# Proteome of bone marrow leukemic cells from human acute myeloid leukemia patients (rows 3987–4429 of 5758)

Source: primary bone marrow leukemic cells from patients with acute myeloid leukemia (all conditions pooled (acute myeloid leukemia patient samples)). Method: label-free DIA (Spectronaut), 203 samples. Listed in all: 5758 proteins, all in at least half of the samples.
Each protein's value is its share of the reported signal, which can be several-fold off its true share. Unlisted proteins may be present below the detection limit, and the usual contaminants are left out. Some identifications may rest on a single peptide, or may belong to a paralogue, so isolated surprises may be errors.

rank,gene,protein_name,amount (ppm),detected_in
3987,SMARCA4,SWI/SNF-related matrix-associated actin-dependent regulator of chromatin subfamily A member 4,12,200/203
3988,COPS7A,COP9 signalosome complex subunit 7a,12,182/203
3989,TRAPPC1,Trafficking protein particle complex subunit 1,12,193/203
3990,MYOF,Myoferlin,12,177/203
3991,SORT1,Sortilin,12,167/203
3992,HOMER3,Homer protein homolog 3,12,171/203
3993,CASP4,Caspase-4,12,198/203
3994,TRIP13,Pachytene checkpoint protein 2 homolog,12,177/203
3995,DNAJC1,DnaJ homolog subfamily C member 1,12,198/203
3996,IL1RAP,Interleukin-1 receptor accessory protein,12,189/203
3997,NOSIP,Nitric oxide synthase-interacting protein,12,202/203
3998,FAM20B,Glycosaminoglycan xylosylkinase,12,196/203
3999,MAF1,Repressor of RNA polymerase III transcription MAF1 homolog,12,178/203
4000,UQCC1,Ubiquinol-cytochrome c reductase complex assembly factor 1,12,202/203
4001,GHDC,GH3 domain-containing protein,12,198/203
4002,CDC27,Cell division cycle protein 27 homolog,12,189/203
4003,PPP2R5A,Serine/threonine-protein phosphatase 2A 56 kDa regulatory subunit alpha isoform,12,191/203
4004,STX17,Syntaxin-17,12,188/203
4005,DCTN5,Dynactin subunit 5,12,189/203
4006,SCYL1,N-terminal kinase-like protein,12,198/203
4007,ZFP62,Zinc finger protein 62 homolog,12,168/203
4008,UGDH,UDP-glucose 6-dehydrogenase,12,200/203
4009,VCAN,Versican core protein,12,139/203
4010,FIBP,Acidic fibroblast growth factor intracellular-binding protein,12,199/203
4011,SUGP1,SURP and G-patch domain-containing protein 1,12,192/203
4012,FUT8,"Alpha-(1,6)-fucosyltransferase",12,197/203
4013,METTL9,Protein-L-histidine N-pros-methyltransferase,12,179/203
4014,FBXO22,F-box only protein 22,12,191/203
4015,DCP1A,mRNA-decapping enzyme 1A,12,202/203
4016,MMAA,"Methylmalonic aciduria type A protein, mitochondrial",12,197/203
4017,TACC1,Transforming acidic coiled-coil-containing protein 1,12,192/203
4018,IRAK4,Interleukin-1 receptor-associated kinase 4,12,190/203
4019,PIK3CG,"Phosphatidylinositol 4,5-bisphosphate 3-kinase catalytic subunit gamma isoform",12,180/203
4020,PPP1R3D,Protein phosphatase 1 regulatory subunit 3D,12,154/203
4021,ARPC1A,Actin-related protein 2/3 complex subunit 1A,12,186/203
4022,LZTFL1,Leucine zipper transcription factor-like protein 1,12,184/203
4023,PEX14,Peroxisomal membrane protein PEX14,12,199/203
4024,UXT,Protein UXT,12,167/203
4025,TMEM41B,Transmembrane protein 41B,12,202/203
4026,BRD8,Bromodomain-containing protein 8,12,193/203
4027,ZNF148,Zinc finger protein 148,12,199/203
4028,CHD3,Chromodomain-helicase-DNA-binding protein 3,12,187/203
4029,TOMM40L,Mitochondrial import receptor subunit TOM40B,12,194/203
4030,ACSF2,"Medium-chain acyl-CoA ligase ACSF2, mitochondrial",12,203/203
4031,USP19,Ubiquitin carboxyl-terminal hydrolase 19,12,181/203
4032,NIPBL,Nipped-B-like protein,12,200/203
4033,IRF5,Interferon regulatory factor 5,12,191/203
4034,DSCAML1,Cell adhesion molecule DSCAML1,12,117/203
4035,WDR89,WD repeat-containing protein 89,12,194/203
4036,PAAF1,Proteasomal ATPase-associated factor 1,12,182/203
4037,COMMD9,COMM domain-containing protein 9,12,200/203
4038,SLC38A10,Solute carrier family 38 member 10,12,197/203
4039,CDKN1B,Cyclin-dependent kinase inhibitor 1B,12,197/203
4040,CALCOCO2,Calcium-binding and coiled-coil domain-containing protein 2,12,179/203
4041,LSG1,Large subunit GTPase 1 homolog,12,183/203
4042,PLCB3,"1-phosphatidylinositol 4,5-bisphosphate phosphodiesterase beta-3",12,189/203
4043,COMMD8,COMM domain-containing protein 8,12,198/203
4044,SLC27A1,Long-chain fatty acid transport protein 1,12,200/203
4045,MAP3K5,Mitogen-activated protein kinase kinase kinase 5,12,147/203
4046,MTCL2,Microtubule cross-linking factor 2,12,110/203
4047,FMC1,Protein FMC1 homolog,12,170/203
4048,CIAO2A,Cytosolic iron-sulfur assembly component 2A,12,192/203
4049,EP300,Histone acetyltransferase p300,12,200/203
4050,SERINC1,Serine incorporator 1,12,196/203
4051,SETD1A,Histone-lysine N-methyltransferase SETD1A,12,200/203
4052,HIDE1,Protein HIDE1,12,137/203
4053,EPB41L3,Band 4.1-like protein 3,12,165/203
4054,LYST,Lysosomal-trafficking regulator,12,202/203
4055,MGAT1,"Alpha-1,3-mannosyl-glycoprotein 2-beta-N-acetylglucosaminyltransferase",12,197/203
4056,GAK,Cyclin-G-associated kinase,12,202/203
4057,NSUN5,28S rRNA (cytosine-C(5))-methyltransferase,12,198/203
4058,PIEZO1,Piezo-type mechanosensitive ion channel component 1,12,196/203
4059,MAPKAPK2,MAP kinase-activated protein kinase 2,12,197/203
4060,VPS39,Vam6/Vps39-like protein,12,201/203
4061,RBM15B,Putative RNA-binding protein 15B,12,196/203
4062,MX1,Interferon-induced GTP-binding protein Mx1,12,199/203
4063,TPK1,Thiamine pyrophosphokinase 1,12,150/203
4064,TBC1D24,TBC1 domain family member 24,12,147/203
4065,SULT1B1,Sulfotransferase 1B1,12,172/203
4066,INTS4,Integrator complex subunit 4,12,201/203
4067,MIDEAS,Mitotic deacetylase-associated SANT domain protein,12,185/203
4068,NEDD4,E3 ubiquitin-protein ligase NEDD4,12,183/203
4069,INF2,Inverted formin-2,12,200/203
4070,EDC3,Enhancer of mRNA-decapping protein 3,12,196/203
4071,MICOS13,MICOS complex subunit MIC13,12,154/203
4072,DDX52,Probable ATP-dependent RNA helicase DDX52,12,191/203
4073,ORC5,Origin recognition complex subunit 5,12,193/203
4074,CCNY,Cyclin-Y,12,194/203
4075,VPS53,Vacuolar protein sorting-associated protein 53 homolog,12,191/203
4076,OVCA2,Esterase OVCA2,12,190/203
4077,MAN2A1,Alpha-mannosidase 2,12,198/203
4078,CSNK1G2,Casein kinase I isoform gamma-2,12,199/203
4079,RIOX2,Ribosomal oxygenase 2,12,200/203
4080,NUFIP2,FMR1-interacting protein NUFIP2,12,189/203
4081,VPS51,Vacuolar protein sorting-associated protein 51 homolog,12,191/203
4082,STAU2,Double-stranded RNA-binding protein Staufen homolog 2,12,200/203
4083,TRBC2/TRBC1,T cell receptor beta constant 2,12,145/203
4084,INIP,SOSS complex subunit C,12,194/203
4085,COPS7B,COP9 signalosome complex subunit 7b,12,197/203
4086,BMS1,Ribosome biogenesis protein BMS1 homolog,12,202/203
4087,HACD4,Very-long-chain (3R)-3-hydroxyacyl-CoA dehydratase 4,12,193/203
4088,NSMCE1,Non-structural maintenance of chromosomes element 1 homolog,12,185/203
4089,EIF2D,Eukaryotic translation initiation factor 2D,12,170/203
4090,TK2,"Thymidine kinase 2, mitochondrial",12,150/203
4091,GTF2E2,Transcription initiation factor IIE subunit beta,12,192/203
4092,RPUSD2,Pseudouridylate synthase RPUSD2,12,184/203
4093,PLD1,Phospholipase D1,12,189/203
4094,SFXN2,Sideroflexin-2,12,185/203
4095,URB1,Nucleolar pre-ribosomal-associated protein 1,12,201/203
4096,B3GALT6,"Beta-1,3-galactosyltransferase 6",12,201/203
4097,MIPEP,Mitochondrial intermediate peptidase,12,200/203
4098,FOCAD,Focadhesin,12,197/203
4099,ANAPC7,Anaphase-promoting complex subunit 7,12,197/203
4100,BTAF1,TATA-binding protein-associated factor 172,12,194/203
4101,UTP11,Probable U3 small nucleolar RNA-associated protein 11,12,196/203
4102,HACD2,Very-long-chain (3R)-3-hydroxyacyl-CoA dehydratase 2,12,178/203
4103,RACGAP1,Rac GTPase-activating protein 1,12,176/203
4104,MRFAP1,MORF4 family-associated protein 1,12,186/203
4105,RIPOR2,Rho family-interacting cell polarization regulator 2,12,198/203
4106,BLOC1S1,Biogenesis of lysosome-related organelles complex 1 subunit 1,12,190/203
4107,SFXN4,Sideroflexin-4,12,194/203
4108,GALNS,N-acetylgalactosamine-6-sulfatase,12,200/203
4109,CHD2,Chromodomain-helicase-DNA-binding protein 2,12,195/203
4110,CDC16,Cell division cycle protein 16 homolog,12,191/203
4111,ATAD2B,ATPase family AAA domain-containing protein 2B,12,197/203
4112,TNPO2,Transportin-2,12,202/203
4113,CD151,CD151 antigen,12,195/203
4114,RAB6C,Ras-related protein Rab-6C,12,166/203
4115,ABCF3,ATP-binding cassette sub-family F member 3,12,200/203
4116,ARIH1,E3 ubiquitin-protein ligase ARIH1,12,190/203
4117,BPHL,Serine hydrolase BPHL,12,186/203
4118,ERCC3,General transcription and DNA repair factor IIH helicase/translocase subunit XPB,12,187/203
4119,STK11IP,Serine/threonine-protein kinase 11-interacting protein,12,197/203
4120,SMC5,Structural maintenance of chromosomes protein 5,11,196/203
4121,CCDC43,Coiled-coil domain-containing protein 43,11,190/203
4122,GTF3C1,General transcription factor 3C polypeptide 1,11,201/203
4123,RBM19,Probable RNA-binding protein 19,11,200/203
4124,CMTR1,Cap-specific mRNA (nucleoside-2'-O-)-methyltransferase 1,11,200/203
4125,LRWD1,Leucine-rich repeat and WD repeat-containing protein 1,11,190/203
4126,ADGRG3,Adhesion G protein-coupled receptor G3,11,158/203
4127,ZNF579,Zinc finger protein 579,11,162/203
4128,RFX1,MHC class II regulatory factor RFX1,11,200/203
4129,CLYBL,"Citramalyl-CoA lyase, mitochondrial",11,192/203
4130,CERS5,Ceramide synthase 5,11,195/203
4131,NUP42,Nucleoporin NUP42,11,187/203
4132,TOR2A,Torsin-2A,11,170/203
4133,SLC37A4,Glucose-6-phosphate exchanger SLC37A4,11,155/203
4134,CP,Ceruloplasmin,11,200/203
4135,CD247,T-cell surface glycoprotein CD3 zeta chain,11,174/203
4136,BPTF,Nucleosome-remodeling factor subunit BPTF,11,191/203
4137,AIDA,"Axin interactor, dorsalization-associated protein",11,195/203
4138,RPRD2,Regulation of nuclear pre-mRNA domain-containing protein 2,11,202/203
4139,BUD31,Protein BUD31 homolog,11,201/203
4140,ARHGEF18,Rho guanine nucleotide exchange factor 18,11,194/203
4141,DOHH,Deoxyhypusine hydroxylase,11,186/203
4142,UTP23,rRNA-processing protein UTP23 homolog,11,167/203
4143,CHCHD6,MICOS complex subunit MIC25,11,192/203
4144,YEATS4,YEATS domain-containing protein 4,11,202/203
4145,COMMD5,COMM domain-containing protein 5,11,198/203
4146,ANO6,Anoctamin-6,11,198/203
4147,GSKIP,GSK3B-interacting protein,11,157/203
4148,BSDC1,BSD domain-containing protein 1,11,187/203
4149,CLN3,Battenin,11,192/203
4150,SMC6,Structural maintenance of chromosomes protein 6,11,197/203
4151,PRPF18,Pre-mRNA-splicing factor 18,11,183/203
4152,TUBGCP4,Gamma-tubulin complex component 4,11,188/203
4153,TRAPPC10,Trafficking protein particle complex subunit 10,11,193/203
4154,PHKB,Phosphorylase b kinase regulatory subunit beta,11,183/203
4155,VPS26C,Vacuolar protein sorting-associated protein 26C,11,202/203
4156,SPPL2A,Signal peptide peptidase-like 2A,11,188/203
4157,MSH3,DNA mismatch repair protein Msh3,11,177/203
4158,AUH,"Methylglutaconyl-CoA hydratase, mitochondrial",11,202/203
4159,CAMK1,Calcium/calmodulin-dependent protein kinase type 1,11,197/203
4160,USP8,Ubiquitin carboxyl-terminal hydrolase 8,11,189/203
4161,VAMP3,Vesicle-associated membrane protein 3,11,164/203
4162,ORC2,Origin recognition complex subunit 2,11,185/203
4163,MPHOSPH8,M-phase phosphoprotein 8,11,192/203
4164,PHKG2,"Phosphorylase b kinase gamma catalytic chain, liver/testis isoform",11,195/203
4165,LRRFIP2,Leucine-rich repeat flightless-interacting protein 2,11,182/203
4166,PCM1,Pericentriolar material 1 protein,11,195/203
4167,CHTF18,Chromosome transmission fidelity protein 18 homolog,11,182/203
4168,PPIL2,RING-type E3 ubiquitin-protein ligase PPIL2,11,202/203
4169,MED11,Mediator of RNA polymerase II transcription subunit 11,11,188/203
4170,C5orf22,UPF0489 protein C5orf22,11,158/203
4171,RIPK1,Receptor-interacting serine/threonine-protein kinase 1,11,196/203
4172,FAM114A2,Protein FAM114A2,11,201/203
4173,RTN4IP1,"NAD(P)H oxidoreductase RTN4IP1, mitochondrial",11,153/203
4174,CPSF4,Cleavage and polyadenylation specificity factor subunit 4,11,160/203
4175,SUPT7L,STAGA complex 65 subunit gamma,11,199/203
4176,OSBPL9,Oxysterol-binding protein-related protein 9,11,192/203
4177,ZMYND11,Zinc finger MYND domain-containing protein 11,11,196/203
4178,C1orf162,Transmembrane protein C1orf162,11,153/203
4179,VAMP4,Vesicle-associated membrane protein 4,11,199/203
4180,LYL1,Protein lyl-1,11,155/203
4181,OCIAD2,OCIA domain-containing protein 2,11,188/203
4182,PRPF39,Pre-mRNA-processing factor 39,11,193/203
4183,DENND10,DENN domain-containing protein 10,11,195/203
4184,ZC3H7A,Zinc finger CCCH domain-containing protein 7A,11,192/203
4185,MTFP1,Mitochondrial fission process protein 1,11,122/203
4186,EIF4ENIF1,Eukaryotic translation initiation factor 4E transporter,11,178/203
4187,MYO9B,Unconventional myosin-IXb,11,202/203
4188,MORF4L2,Mortality factor 4-like protein 2,11,190/203
4189,SIGLEC9,Sialic acid-binding Ig-like lectin 9,11,169/203
4190,SMG8,Nonsense-mediated mRNA decay factor SMG8,11,163/203
4191,CCNL1,Cyclin-L1,11,193/203
4192,INPP5B,"Type II inositol 1,4,5-trisphosphate 5-phosphatase",11,201/203
4193,CDK2,Cyclin-dependent kinase 2,11,173/203
4194,CCDC88B,Coiled-coil domain-containing protein 88B,11,193/203
4195,PTEN,"Phosphatidylinositol 3,4,5-trisphosphate 3-phosphatase and dual-specificity protein phosphatase PTEN",11,187/203
4196,CHD9,Chromodomain-helicase-DNA-binding protein 9,11,194/203
4197,VPS72,Vacuolar protein sorting-associated protein 72 homolog,11,192/203
4198,PAN3,PAN2-PAN3 deadenylation complex subunit PAN3,11,185/203
4199,TBK1,Serine/threonine-protein kinase TBK1,11,199/203
4200,CD300A,CMRF35-like molecule 8,11,193/203
4201,LRRC57,Leucine-rich repeat-containing protein 57,11,188/203
4202,SLC30A9,"Proton-coupled zinc antiporter SLC30A9, mitochondrial",11,195/203
4203,PON2,Serum paraoxonase/arylesterase 2,11,183/203
4204,TXNIP,Thioredoxin-interacting protein,11,152/203
4205,RSBN1L,Lysine-specific demethylase RSBN1L,11,184/203
4206,SMDT1,"Essential MCU regulator, mitochondrial",11,192/203
4207,CIZ1,Cip1-interacting zinc finger protein,11,195/203
4208,PTPRA,Receptor-type tyrosine-protein phosphatase alpha,11,174/203
4209,TTC39C,Tetratricopeptide repeat protein 39C,11,170/203
4210,MPEG1,Macrophage-expressed gene 1 protein,11,133/203
4211,C4BPA,C4b-binding protein alpha chain,11,140/203
4212,PEX3,Peroxisomal biogenesis factor 3,11,191/203
4213,CHD1,Chromodomain-helicase-DNA-binding protein 1,11,197/203
4214,YIF1B,Protein YIF1B,11,189/203
4215,CHAF1A,Chromatin assembly factor 1 subunit A,11,188/203
4216,MRPL21,Large ribosomal subunit protein bL21m,11,190/203
4217,TBC1D2,TBC1 domain family member 2A,11,160/203
4218,UPF3B,Regulator of nonsense transcripts 3B,11,195/203
4219,ISG20,Interferon-stimulated gene 20 kDa protein,11,196/203
4220,SMAD9,Mothers against decapentaplegic homolog 9,11,184/203
4221,ANKRD17,Ankyrin repeat domain-containing protein 17,11,181/203
4222,ZC3H13,Zinc finger CCCH domain-containing protein 13,11,193/203
4223,TP53I3,Quinone oxidoreductase PIG3,11,194/203
4224,TAF4,Transcription initiation factor TFIID subunit 4,11,192/203
4225,HMGN3,High mobility group nucleosome-binding domain-containing protein 3,11,138/203
4226,ANAPC2,Anaphase-promoting complex subunit 2,11,183/203
4227,GAPT,Protein GAPT,11,177/203
4228,EMILIN2,EMILIN-2,11,154/203
4229,PCBD2,Pterin-4-alpha-carbinolamine dehydratase 2,11,164/203
4230,PCNT,Pericentrin,11,199/203
4231,TBCE,Tubulin-specific chaperone E,11,198/203
4232,FAR1,Fatty acyl-CoA reductase 1,11,186/203
4233,KIF13B,Kinesin-like protein KIF13B,11,195/203
4234,IPO11,Importin-11,11,196/203
4235,MAGED2,Melanoma-associated antigen D2,11,189/203
4236,VRK2,Serine/threonine-protein kinase VRK2,11,179/203
4237,MYL4,Myosin light chain 4,11,143/203
4238,PEX19,Peroxisomal biogenesis factor 19,11,182/203
4239,SPRYD3,SPRY domain-containing protein 3,11,185/203
4240,MON1B,Vacuolar fusion protein MON1 homolog B,11,196/203
4241,KDM3A,Lysine-specific demethylase 3A,11,184/203
4242,TSEN34,tRNA-splicing endonuclease subunit Sen34,11,178/203
4243,AKAP8L,A-kinase anchor protein 8-like,11,192/203
4244,BTD,Biotinidase,11,192/203
4245,BRD2,Bromodomain-containing protein 2,11,196/203
4246,RIPK3,Receptor-interacting serine/threonine-protein kinase 3,11,160/203
4247,RAB31,Ras-related protein Rab-31,11,169/203
4248,COL3A1,Collagen alpha-1(III) chain,11,159/203
4249,CHEK2,Serine/threonine-protein kinase Chk2,11,154/203
4250,NHLRC2,NHL repeat-containing protein 2,11,196/203
4251,RIDA,2-iminobutanoate/2-iminopropanoate deaminase,11,155/203
4252,GPR89A/GPR89B,Golgi pH regulator A,11,195/203
4253,LRRC8C,Volume-regulated anion channel subunit LRRC8C,11,195/203
4254,SAAL1,Protein SAAL1,11,173/203
4255,ATRX,Transcriptional regulator ATRX,11,203/203
4256,WDR81,WD repeat-containing protein 81,11,200/203
4257,TK1,"Thymidine kinase, cytosolic",11,140/203
4258,PPP1R12C,Protein phosphatase 1 regulatory subunit 12C,11,200/203
4259,TADA1,Transcriptional adapter 1,11,195/203
4260,FAM210A,Protein FAM210A,11,180/203
4261,SETDB1,Histone-lysine N-methyltransferase SETDB1,11,180/203
4262,TRMT1,tRNA (guanine(26)-N(2))-dimethyltransferase,11,195/203
4263,RIF1,Telomere-associated protein RIF1,11,198/203
4264,MED28,Mediator of RNA polymerase II transcription subunit 28,10,167/203
4265,MPHOSPH6,M-phase phosphoprotein 6,10,167/203
4266,NPC1,NPC intracellular cholesterol transporter 1,10,195/203
4267,NDE1,Nuclear distribution protein nudE homolog 1,10,192/203
4268,SUZ12,Polycomb protein SUZ12,10,202/203
4269,DIS3L2,DIS3-like exonuclease 2,10,178/203
4270,MLF2,Myeloid leukemia factor 2,10,161/203
4271,METTL15,12S rRNA N(4)-cytidine methyltransferase METTL15,10,191/203
4272,PGM2L1,"Glucose 1,6-bisphosphate synthase",10,184/203
4273,UHRF2,E3 ubiquitin-protein ligase UHRF2,10,186/203
4274,NADK,NAD kinase,10,161/203
4275,PAK1IP1,p21-activated protein kinase-interacting protein 1,10,178/203
4276,CXXC1,CXXC-type zinc finger protein 1,10,196/203
4277,GOPC,Golgi-associated PDZ and coiled-coil motif-containing protein,10,195/203
4278,ADPRH,ADP-ribosylhydrolase ARH1,10,164/203
4279,FCGR3B,Low affinity immunoglobulin gamma Fc region receptor III-B,10,138/203
4280,NAT1,Arylamine N-acetyltransferase 1,10,194/203
4281,SRCAP,Helicase SRCAP,10,196/203
4282,INTS9,Integrator complex subunit 9,10,194/203
4283,CTNND1,Catenin delta-1,10,197/203
4284,GSK3B,Glycogen synthase kinase-3 beta,10,188/203
4285,RIPK4,Receptor-interacting serine/threonine-protein kinase 4,10,139/203
4286,INPPL1,"Phosphatidylinositol 3,4,5-trisphosphate 5-phosphatase 2",10,179/203
4287,RNPC3,RNA-binding region-containing protein 3,10,165/203
4288,FAS,Tumor necrosis factor receptor superfamily member 6,10,187/203
4289,UNK,RING finger protein unkempt homolog,10,171/203
4290,SAMD9L,Sterile alpha motif domain-containing protein 9-like,10,175/203
4291,SNIP1,Smad nuclear-interacting protein 1,10,168/203
4292,HSPBP1,Hsp70-binding protein 1,10,197/203
4293,PRUNE1,Exopolyphosphatase PRUNE1,10,194/203
4294,ASAP1,"Arf-GAP with SH3 domain, ANK repeat and PH domain-containing protein 1",10,200/203
4295,SPIN1,Spindlin-1,10,197/203
4296,LDB1,LIM domain-binding protein 1,10,179/203
4297,PEDS1,Plasmanylethanolamine desaturase 1,10,194/203
4298,MLST8,Target of rapamycin complex subunit LST8,10,194/203
4299,ITGB7,Integrin beta-7,10,168/203
4300,NR3C1,Glucocorticoid receptor,10,200/203
4301,ABCC4,ATP-binding cassette sub-family C member 4,10,192/203
4302,TSR1,Pre-rRNA-processing protein TSR1 homolog,10,195/203
4303,HBM,Hemoglobin subunit mu,10,178/203
4304,FBXL20,F-box/LRR-repeat protein 20,10,195/203
4305,DOK1,Docking protein 1,10,195/203
4306,ADAM8,Disintegrin and metalloproteinase domain-containing protein 8,10,151/203
4307,DDX20,Probable ATP-dependent RNA helicase DDX20,10,191/203
4308,PLA2G15,Lysosomal phospholipase A and acyltransferase,10,178/203
4309,VWA8,von Willebrand factor A domain-containing protein 8,10,199/203
4310,AAK1,AP2-associated protein kinase 1,10,190/203
4311,RAB13,Ras-related protein Rab-13,10,132/203
4312,CUL5,Cullin-5,10,193/203
4313,GTF2H2/GTF2H2C,General transcription factor IIH subunit 2,10,190/203
4314,OXR1,Oxidation resistance protein 1,10,196/203
4315,CYP4F3,Cytochrome P450 4F3,10,146/203
4316,ODF2,Outer dense fiber protein 2,10,197/203
4317,FUCA2,Plasma alpha-L-fucosidase,10,194/203
4318,RBMX2,"RNA-binding motif protein, X-linked 2",10,155/203
4319,NEDD1,Protein NEDD1,10,177/203
4320,ZBTB7B,Zinc finger and BTB domain-containing protein 7B,10,146/203
4321,TFEB,Transcription factor EB,10,176/203
4322,C9,Complement component C9,10,155/203
4323,CRCP,DNA-directed RNA polymerase III subunit RPC9,10,176/203
4324,POLR3F,DNA-directed RNA polymerase III subunit RPC6,10,156/203
4325,CIB1,Calcium and integrin-binding protein 1,10,195/203
4326,CHI3L1,Chitinase-3-like protein 1,10,125/203
4327,ZNF592,Zinc finger protein 592,10,189/203
4328,INTS14,Integrator complex subunit 14,10,199/203
4329,HSH2D,Hematopoietic SH2 domain-containing protein,10,165/203
4330,TRIM27,Zinc finger protein RFP,10,190/203
4331,PIH1D1,PIH1 domain-containing protein 1,10,191/203
4332,TMEM161A,Transmembrane protein 161A,10,160/203
4333,PRORP,Mitochondrial ribonuclease P catalytic subunit,10,200/203
4334,TFB2M,"Dimethyladenosine transferase 2, mitochondrial",10,190/203
4335,ABR,Active breakpoint cluster region-related protein,10,189/203
4336,ZNG1B,Zinc-regulated GTPase metalloprotein activator 1B,10,165/203
4337,ARAF,Serine/threonine-protein kinase A-Raf,10,197/203
4338,BCAT1,"Branched-chain-amino-acid aminotransferase, cytosolic",10,155/203
4339,THOC7,THO complex subunit 7,10,196/203
4340,ATPAF1,ATP synthase mitochondrial F1 complex assembly factor 1,10,173/203
4341,ACSS2,"Acetyl-coenzyme A synthetase, cytoplasmic",10,160/203
4342,FRYL,Protein furry homolog-like,10,201/203
4343,ZFX,Zinc finger X-chromosomal protein,10,178/203
4344,AGPAT2,1-acyl-sn-glycerol-3-phosphate acyltransferase beta,10,168/203
4345,INTS2,Integrator complex subunit 2,10,193/203
4346,MZT2B,Mitotic-spindle organizing protein 2B,10,196/203
4347,RPS6KB1,Ribosomal protein S6 kinase beta-1,10,182/203
4348,GPAT3,Glycerol-3-phosphate acyltransferase 3,10,183/203
4349,RING1,E3 ubiquitin-protein ligase RING1,10,197/203
4350,MTG1,Mitochondrial ribosome-associated GTPase 1,10,167/203
4351,MT-ND1,NADH-ubiquinone oxidoreductase chain 1,10,161/203
4352,RBM38,RNA-binding protein 38,10,176/203
4353,APAF1,Apoptotic protease-activating factor 1,10,201/203
4354,SEC24B,Protein transport protein Sec24B,10,202/203
4355,DPP9,Dipeptidyl peptidase 9,10,196/203
4356,NAGLU,Alpha-N-acetylglucosaminidase,9.9,169/203
4357,CNOT7,CCR4-NOT transcription complex subunit 7,9.9,174/203
4358,MRPL30,Large ribosomal subunit protein uL30m,9.9,196/203
4359,URB2,Unhealthy ribosome biogenesis protein 2 homolog,9.9,200/203
4360,BPGM,Bisphosphoglycerate mutase,9.9,171/203
4361,ELP3,Elongator complex protein 3,9.9,176/203
4362,PDRG1,p53 and DNA damage-regulated protein 1,9.9,158/203
4363,TMEM70,"Transmembrane protein 70, mitochondrial",9.9,179/203
4364,MED12,Mediator of RNA polymerase II transcription subunit 12,9.9,194/203
4365,TP53I11,Tumor protein p53-inducible protein 11,9.9,173/203
4366,NOB1,RNA-binding protein NOB1,9.9,182/203
4367,PHF8,Histone lysine demethylase PHF8,9.9,197/203
4368,CENPV,Centromere protein V,9.9,173/203
4369,MICU1,"Calcium uptake protein 1, mitochondrial",9.9,198/203
4370,ASCC2,Activating signal cointegrator 1 complex subunit 2,9.9,197/203
4371,DCP1B,mRNA-decapping enzyme 1B,9.8,176/203
4372,MED25,Mediator of RNA polymerase II transcription subunit 25,9.8,139/203
4373,FHOD1,FH1/FH2 domain-containing protein 1,9.8,188/203
4374,REL,Proto-oncogene c-Rel,9.8,195/203
4375,C2CD5,C2 domain-containing protein 5,9.8,191/203
4376,LCMT1,Leucine carboxyl methyltransferase 1,9.8,164/203
4377,TNFAIP2,Tumor necrosis factor alpha-induced protein 2,9.8,181/203
4378,FBXO45,F-box/SPRY domain-containing protein 1,9.8,165/203
4379,STX6,Syntaxin-6,9.8,193/203
4380,BCL10,B-cell lymphoma/leukemia 10,9.8,186/203
4381,APOBEC3F,DNA dC->dU-editing enzyme APOBEC-3F,9.8,183/203
4382,ECSIT,"Evolutionarily conserved signaling intermediate in Toll pathway, mitochondrial",9.8,201/203
4383,SLC25A29,Mitochondrial basic amino acids transporter,9.8,169/203
4384,ATG12,Ubiquitin-like protein ATG12,9.8,198/203
4385,RAB43,Ras-related protein Rab-43,9.7,182/203
4386,ATP8B4,Probable phospholipid-transporting ATPase IM,9.7,182/203
4387,HDGFL3,Hepatoma-derived growth factor-related protein 3,9.7,144/203
4388,FBXO7,F-box only protein 7,9.7,176/203
4389,TMEM175,Endosomal/lysosomal proton channel TMEM175,9.7,186/203
4390,MAN1A2,"Mannosyl-oligosaccharide 1,2-alpha-mannosidase IB",9.7,198/203
4391,NR2C2AP,Nuclear receptor 2C2-associated protein,9.7,168/203
4392,FCGR1A,High affinity immunoglobulin gamma Fc receptor I,9.7,150/203
4393,DHX36,ATP-dependent DNA/RNA helicase DHX36,9.7,202/203
4394,NFATC2IP,NFATC2-interacting protein,9.7,186/203
4395,KLF13,Krueppel-like factor 13,9.7,151/203
4396,DHX38,Pre-mRNA-splicing factor ATP-dependent RNA helicase PRP16,9.7,198/203
4397,SETMAR,Histone-lysine N-methyltransferase SETMAR,9.7,191/203
4398,PPHLN1,Periphilin-1,9.7,193/203
4399,ORAI1,Calcium release-activated calcium channel protein 1,9.7,187/203
4400,MED14,Mediator of RNA polymerase II transcription subunit 14,9.7,197/203
4401,SUDS3,Sin3 histone deacetylase corepressor complex component SDS3,9.6,186/203
4402,FDX2,"Ferredoxin-2, mitochondrial",9.6,194/203
4403,MIOS,GATOR2 complex protein MIOS,9.6,201/203
4404,TASOR,Protein TASOR,9.6,199/203
4405,NUB1,NEDD8 ultimate buster 1,9.6,190/203
4406,MEF2C,Myocyte-specific enhancer factor 2C,9.6,158/203
4407,ATP2C1,Calcium-transporting ATPase type 2C member 1,9.6,145/203
4408,ITM2B,Integral membrane protein 2B,9.6,198/203
4409,RABGAP1L,Rab GTPase-activating protein 1-like,9.6,179/203
4410,ERGIC2,Endoplasmic reticulum-Golgi intermediate compartment protein 2,9.6,184/203
4411,TMEM19,Transmembrane protein 19,9.6,157/203
4412,ZNF629,Zinc finger protein 629,9.6,184/203
4413,AAMP,Angio-associated migratory cell protein,9.5,187/203
4414,ARB2A,Cotranscriptional regulator ARB2A,9.5,196/203
4415,NEGR1,Neuronal growth regulator 1,9.5,107/203
4416,ICAM2,Intercellular adhesion molecule 2,9.5,115/203
4417,MED1,Mediator of RNA polymerase II transcription subunit 1,9.5,201/203
4418,EDEM3,ER degradation-enhancing alpha-mannosidase-like protein 3,9.5,196/203
4419,SCFD2,Sec1 family domain-containing protein 2,9.5,198/203
4420,NLE1,Notchless protein homolog 1,9.5,181/203
4421,INTS12,Integrator complex subunit 12,9.5,148/203
4422,DEGS1,Sphingolipid delta(4)-desaturase DES1,9.5,131/203
4423,ALCAM,CD166 antigen,9.5,200/203
4424,THG1L,Probable tRNA(His) guanylyltransferase,9.5,157/203
4425,LIMA1,LIM domain and actin-binding protein 1,9.5,191/203
4426,IRAK3,Interleukin-1 receptor-associated kinase 3,9.5,197/203
4427,NMD3,60S ribosomal export protein NMD3,9.5,187/203
4428,APOBEC3G,DNA dC->dU-editing enzyme APOBEC-3G,9.5,124/203
4429,CPD,Carboxypeptidase D,9.5,201/203